## Caenorhabditis elegans wbp-11, WW domain-binding protein wbp-11

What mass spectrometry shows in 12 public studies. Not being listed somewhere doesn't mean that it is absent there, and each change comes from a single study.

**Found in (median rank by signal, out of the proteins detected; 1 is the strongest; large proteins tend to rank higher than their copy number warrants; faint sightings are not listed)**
- whole organism | no. 2000 of 4500 (3 studies, 1900 to 2100)
- young adult | no. 2600 of 5400 (1 study)
- whole body | no. 2900 of 5300 (4 studies, 2500 to 3400)
- L4 larva | no. 3400 of 6000 (1 study)
- whole animal | no. 3400 of 5500 (2 studies, 2700 to 4100)

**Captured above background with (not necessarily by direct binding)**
- GFP-CMTR-1 pull-down vs control beads, in anti-GFP nanobody pull-downs from embryo extracts of C. elegans expressing GFP-3xFLAG-CMTR-1: 2.4-fold (n=4)
- UV-crosslinked vs non-crosslinked oligo(dT) capture, wild type, in oligo(dT) pull-downs from young adult wild-type Caenorhabditis elegans worms: quantified only in WT crosslinked (n=2)